## Gallus gallus HNRNPAB (Heteroous nuclear ribonucleoprotein A/B)

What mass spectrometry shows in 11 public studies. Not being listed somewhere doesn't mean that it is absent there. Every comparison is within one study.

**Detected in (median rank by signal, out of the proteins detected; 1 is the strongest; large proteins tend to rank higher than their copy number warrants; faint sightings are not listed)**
• chondrogenic micromass culture — no. 120 of 5900 (1 study)
• brain — no. 120 of 6300 (1 study)
• bursa of Fabricius (Gallus gallus with Reticuloendotheliosis virus) — no. 180 of 5600 (1 study)
• midbrain — no. 350 of 5800 (1 study)
• DT40 cells — no. 480 of 5100 (2 studies, 420 to 540)
• liver — no. 520 of 3300 (2 studies, 500 to 520)
• embryonic fibroblasts — no. 480 of 2300 (1 study)
• blood plasma — no. 460 of 660 (1 study)

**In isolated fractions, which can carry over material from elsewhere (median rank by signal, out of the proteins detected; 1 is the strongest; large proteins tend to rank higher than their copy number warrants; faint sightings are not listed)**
• DT40 cells, chromatin — no. 150 of 4200 (1 study)

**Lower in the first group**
• day 15 vs day 1 of chondrogenic culture, in chondrogenic micromass cultures from chicken embryonic limb bud chondroprogenitor cells: 1.7x (n=3)
• day 6 vs day 1 of chondrogenic culture, in chondrogenic micromass cultures from chicken embryonic limb bud chondroprogenitor cells: 1.5x (n=3)

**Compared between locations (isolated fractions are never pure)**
• migrasomes (collagen) vs cell body, in Gallus gallus embryo cells: 2.5x lower (n=3)
• migrasomes (trypsin) vs cell body, in Gallus gallus embryo cells: 2.6x lower (n=2)